## Whole-cell proteome of human Huh7 hepatoma cells, wild-type and AKR1A1 knockout, after methylglyoxal exposure [1-427 of 2995]

Huh7 is a human hepatocellular carcinoma cell line. Here wild-type cells and cells lacking AKR1A1, an aldo-keto reductase that helps detoxify reactive carbonyls such as methylglyoxal, were exposed to methylglyoxal. Methylglyoxal reacts with arginine and lysine side chains to form advanced glycation end products. Whole-cell proteins were extracted in hot denaturing guanidine buffer, digested with trypsin and measured by label-free LC-MS/MS, with both genotypes pooled on this page.

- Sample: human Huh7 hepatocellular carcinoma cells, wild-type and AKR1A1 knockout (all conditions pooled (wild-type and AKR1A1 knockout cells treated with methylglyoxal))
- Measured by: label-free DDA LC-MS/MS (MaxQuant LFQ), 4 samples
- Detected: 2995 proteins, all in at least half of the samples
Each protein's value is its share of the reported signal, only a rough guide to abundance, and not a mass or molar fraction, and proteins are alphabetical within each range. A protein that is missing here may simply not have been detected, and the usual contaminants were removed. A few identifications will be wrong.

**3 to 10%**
ACTB/ACTG1 [P60709]; H2BC21/H2BC3/H2BC17/… [Q16778]; H4C1 [P62805].

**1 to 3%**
ACTC1/ACTA2/ACTA1/… [P68032]; EEF1A1/EEF1A1P5 [P68104]; GAPDH [P04406]; H2AC20/H2AC18 [Q16777]; H3C15/H3C1/H3-3A/… [Q71DI3]; HSPD1 [P10809]; VIM [P08670].

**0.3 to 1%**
ALDOA [P04075]; ANXA2/ANXA2P2 [P07355]; CALR [P27797]; CFL1 [P23528]; ENO1 [P06733]; H1-4 [P10412]; H2BC13/H2BC14/H2BC15/… [Q99880]; HNRNPA1/HNRNPA1L2 [P09651]; HNRNPA2B1 [A0A7I2V323]; HNRNPK [P61978]; HSP90AA1 [P07900]; HSP90AB1 [P08238]; HSP90B1 [P14625]; HSPA5 [P11021].
HSPA8 [P11142]; HSPE1 [P61604]; KRT18 [P05783]; KRT8 [P05787]; NCL [P19338]; NME2 [P22392]; NPM1 [P06748]; P4HB [P07237]; PFN1 [P07737]; PKM [P14618]; PPIA [P62937]; PRDX1 [Q06830]; PTMA [P06454]; RPLP2 [P05387].
TMSB10 [P63313]; TMSB4X [P62328]; TPI1 [P60174]; TUBA1C [Q9BQE3]; TUBB [P07437]; TUBB4B [P68371]; YWHAE [P62258].

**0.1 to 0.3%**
ACTN4 [O43707]; AHNAK [Q09666]; ALDH1A1 [P00352]; ANXA5 [P08758]; ATP5F1A [P25705]; ATP5F1B [P06576]; BTF3 [P20290]; CALM3/CALM2/CALM1 [P0DP25]; CANX [P27824]; CKAP4 [Q07065]; DBI [P07108]; EEF1B2 [P24534].
EEF1D [P29692]; EEF1G [P26641]; EEF2 [P13639]; EIF4A1 [P60842]; EIF4H [Q15056]; EIF5A [P63241]; ERH [P84090]; FLNA [P21333]; FUS [P35637]; GANAB [Q14697]; GSTP1 [P09211]; H1-5 [P16401].
H2AC1 [Q96QV6]; HMGA1 [P17096]; HMGB1 [P09429]; HNRNPA3 [P51991]; HNRNPAB [D6R9P3]; HNRNPC [G3V4C1]; HNRNPD [Q14103]; HNRNPH1 [P31943]; HNRNPM [P52272]; HNRNPU [A0A1W2PPS1]; HSPA9 [P38646]; HSPB1 [P04792].
KHSRP [Q92945]; LDHA [P00338]; LMNA [P02545]; MATR3 [P43243]; MDH2 [P40926]; MYH9 [P35579]; MYL6 [P60660]; NACA [Q13765]; NAP1L1 [P55209]; NIN [Q8N4C6]; NONO [Q15233]; NUP205 [Q92621].
PA2G4 [Q9UQ80]; PDIA3 [P30101]; PDIA4 [P13667]; PDIA6 [Q15084]; PEBP1 [P30086]; PGAM1/PGAM4 [P18669]; PGK1 [P00558]; PLOD2 [O00469]; PPA1 [Q15181]; PPIB [P23284]; PRDX6 [P30041]; PSAP [P07602].
PTBP1 [P26599]; RAN [P62826]; RBMX [P38159]; RPL11 [P62913]; RPL13 [P26373]; RPL13A [P40429]; RPL14 [P50914]; RPL18 [Q07020]; RPL21 [P46778]; RPL22 [P35268]; RPL23A [P62750]; RPL24 [P83731].
RPL27 [P61353]; RPL3 [P39023]; RPL4 [P36578]; RPL6 [Q02878]; RPL7 [P18124]; RPL7A [P62424]; RPS10 [P46783]; RPS12 [P25398]; RPS14 [P62263]; RPS17 [P08708]; RPS18 [P62269]; RPS19 [P39019].
RPS20 [P60866]; RPS23 [P62266]; RPS25 [P62851]; RPS26 [P62854]; RPS3 [P23396]; RPS3A [P61247]; RPS4X [P62701]; RPS7 [P62081]; RPS8 [P62241]; RPS9 [P46781]; RPSA/RPSA2 [P08865]; S100A11 [P31949].
S100A6 [P06703]; SERPINH1 [P50454]; SET/SETSIP [Q01105]; SFPQ [P23246]; SLC25A3 [Q00325]; SLC25A5 [P05141]; SMC4 [Q9NTJ3]; SNRPD3 [P62318]; SPTBN1 [Q01082]; SRSF3 [P84103]; SUMO2/SUMO4/SUMO3 [P61956]; TAGLN2 [P37802].
TKT [P29401]; TPM3 [A0A087WWU8]; TPT1 [P13693]; TSNAX [Q99598]; UBC [P0CG48]; UCHL1 [P09936]; UGDH [O60701]; VCP [P55072]; VDAC1 [P21796]; VDAC2 [P45880]; XRCC6 [P12956]; YBX1 [P67809].
YWHAG [P61981]; YWHAZ [P63104].

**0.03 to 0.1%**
ACAT1 [P24752]; ACLY [P53396]; AHCY [P23526]; AKR1C1/AKR1C2 [Q04828]; AKR1C3 [P42330]; ALDOC [P09972]; ALYREF [Q86V81]; ANP32A [P39687]; ANXA1 [P04083]; ANXA4 [P09525]; ANXA6 [E5RK69]; APRT [P07741]; ARHGDIA [P52565]; ARPC4 [P59998]; ATP1A1 [P05023]; ATP5F1D [P30049]; ATP5PO [P48047].
ATP6V1H [Q9UI12]; B4DLN1 (Mitochondrial dicarboxylate carrier); BANF1 [O75531]; CA2 [P00918]; CACYBP [Q9HB71]; CALU [O43852]; CAP1 [Q01518]; CAPG [P40121]; CAPNS1 [P04632]; CAPRIN1 [Q14444]; CAPZA1 [P52907]; CAVIN1 [Q6NZI2]; CBX3 [Q13185]; CCT2 [P78371]; CCT3 [P49368]; CCT4 [P50991]; CCT5 [P48643].
CCT6A [P40227]; CCT7 [Q99832]; CCT8 [P50990]; CD44 [P16070]; CHMP4A [Q9BY43]; CKAP5 [Q14008]; CKB [P12277]; CLIC1 [O00299]; CLTC [Q00610]; CNN3 [Q15417]; CORO1B [Q9BR76]; CORO1C [Q9ULV4]; COX5A [P20674]; CPNE1 [Q99829]; CPSF7 [Q8N684]; CSTB [P04080]; CTSD [P07339].
CYB5B [O43169]; DBN1 [Q16643]; DDX17 [Q92841]; DDX39B [Q13838]; DDX3X [O00571]; DDX5 [P17844]; DHX9 [Q08211]; DNM1 [Q05193]; DPYSL2 [Q16555]; DPYSL3 [Q14195]; ECHS1 [P30084]; EDF1 [O60869]; EIF2S3/EIF2S3B [P41091]; EIF4B [P23588]; EIF4G1 [Q04637]; ELAVL1 [Q15717]; ENO2 [P09104].
EPG5 [Q9HCE0]; ERP29 [P30040]; ETFA [P13804]; ETFB [P38117]; FABP5 [Q01469]; FASN [P49327]; FAU [P62861]; FEN1 [P39748]; FH [P07954]; FKBP1A [P62942]; FLNB [O75369]; FN1 [P02751]; G3BP1 [Q13283]; GDI2 [P50395]; GLS [O94925]; GLUD1/GLUD2 [P00367]; GOLGA3 [Q08378].
GPI [P06744]; GSR [P00390]; H1-2 [P16403]; H2AC25/H2AC4 [Q7L7L0]; H2AZ2/H2AZ1 [Q71UI9]; HDGF [P51858]; HDLBP [Q00341]; HINT1 [P49773]; HLA-B [P01889]; HLA-C [P10321]; HNRNPA0 [Q13151]; HNRNPF [P52597]; HNRNPH3 [P31942]; HNRNPL [P14866]; HNRNPR [O43390]; HNRNPUL1 [Q9BUJ2]; HSD17B10 [Q99714].
HSP90AB2P [Q58FF8]; HSPA1B/HSPA1A [P0DMV9]; HSPH1 [Q92598]; IDH1 [O75874]; IDH2 [P48735]; IGF2BP1 [Q9NZI8]; ILF2 [Q12905]; ILF3 [Q12906]; IPO5 [O00410]; IQGAP1 [P46940]; ITGB1 [P05556]; JPT1 [Q9UK76]; KATNAL2 [Q8IYT4]; KHDRBS1 [Q07666]; KPNB1 [Q14974]; LAMP1 [P11279]; LAP3 [P28838].
LDHB [P07195]; LGALS1 [P09382]; LMNB1 [P20700]; LRRC59 [Q96AG4]; MACROH2A1 [O75367]; MAP4 [P27816]; MARCKS [P29966]; MAT2A [P31153]; MCTS1 [Q9ULC4]; MDH1 [P40925]; MIF [P14174]; MSN [P26038]; MTTP [P55157]; MYDGF [Q969H8]; MYL1/MYL3 [P05976]; MYL12A/MYL12B [P19105]; NPEPPS [P55786].
PABPC1 [P11940]; PAICS [P22234]; PARK7 [Q99497]; PARP1 [P09874]; PCBP1 [Q15365]; PCBP2 [Q15366]; PDLIM1 [O00151]; PEA15 [Q15121]; PGD [P52209]; PHB1 [P35232]; PHB2 [Q99623]; PHGDH [O43175]; PPP2R1A [P30153]; PRDM11 [Q9NQV5]; PRDX3 [P30048]; PRDX4 [Q13162]; PRDX5 [P30044].
PRKCSH [P14314]; PSMA5 [P28066]; PSMA6 [P60900]; PSMA7 [O14818]; PSMB1 [P20618]; PSMB7 [Q99436]; PSMD2 [Q13200]; PSMD6 [Q15008]; PSME2 [Q9UL46]; PSPC1 [Q8WXF1]; PTMS [P20962]; RAB11B [Q15907]; RAB1B [Q9H0U4]; RAB6A/RAB6B [P20340]; RAB7A [P51149]; RACK1 [P63244]; RALY [Q9UKM9].
RANBP1 [P43487]; RBM3 [P98179]; RCN1 [Q15293]; RNPEP [Q9H4A4]; RPL10 [P27635]; RPL10A [P62906]; RPL12 [P30050]; RPL15 [P61313]; RPL17 [P18621]; RPL19 [P84098]; RPL23 [P62829]; RPL26L1/RPL26 [Q9UNX3]; RPL27A [P46776]; RPL28 [P46779]; RPL29 [P47914]; RPL30 [P62888]; RPL31 [P62899].
RPL34 [P49207]; RPL35 [P42766]; RPL35A [P18077]; RPL36 [Q9Y3U8]; RPL38 [P63173]; RPL5 [P46777]; RPL8 [P62917]; RPL9 [P32969]; RPLP0/RPLP0P6 [P05388]; RPN1 [P04843]; RPS11 [P62280]; RPS13 [P62277]; RPS15 [P62841]; RPS15A [P62244]; RPS16 [P62249]; RPS2 [P15880]; RPS21 [P63220].
RPS24 [P62847]; RPS27 [P42677]; RPS28 [P62857]; RPS5 [P46782]; RPS6 [P62753]; RRBP1 [Q9P2E9]; RTN4 [Q9NQC3]; S100A10 [P60903]; SEC24D [O94855]; SERBP1 [Q8NC51]; SF3B2 [Q13435]; SH3BGRL3 [Q9H299]; SLC25A6 [P12236]; SND1 [Q7KZF4]; SNRPD1 [P62314]; SNRPE [P62304]; SNU13 [P55769].
SPTAN1 [A0A0D9SF54]; SRP14 [P37108]; SRP9 [P49458]; SRSF1 [Q07955]; SRSF2 [Q01130]; SRSF6 [Q13247]; SRSF7 [Q16629]; SSB [P05455]; ST13/ST13P5/ST13P4 [P50502]; STAT1 [P42224]; STIP1 [P31948]; STMN1 [P16949]; SUB1 [P53999]; SYNCRIP [O60506]; TALDO1 [P37837]; TBCA [O75347]; TCP1 [P17987].
TLN1 [Q9Y490]; TMPO [P42166]; TOMM20 [Q15388]; TPM2 [P07951]; TPM4 [P67936]; TRIM28 [Q13263]; TRIM33 [Q9UPN9]; TUBA1B [P68363]; TUBB2A [Q13885]; TUBB6 [Q9BUF5]; TUBGCP2 [Q9BSJ2]; TUFM [P49411]; UBA1 [P22314]; UBE2K [P61086]; UBE2N/UBE2NL [P61088]; VCL [P18206]; WDR1 [O75083].
XRCC5 [P13010]; YBX3 [P16989]; YWHAB [P31946]; YWHAH [Q04917]; YWHAQ [P27348].

Core histones lead the list, as is typical when chromatin is fully solubilized by hot guanidine lysis, followed by actin, vimentin, tubulins, chaperones and glycolytic enzymes such as GAPDH, enolase, pyruvate kinase and triosephosphate isomerase. The simple-epithelial keratins 8 and 18 fit the hepatocyte origin of the line.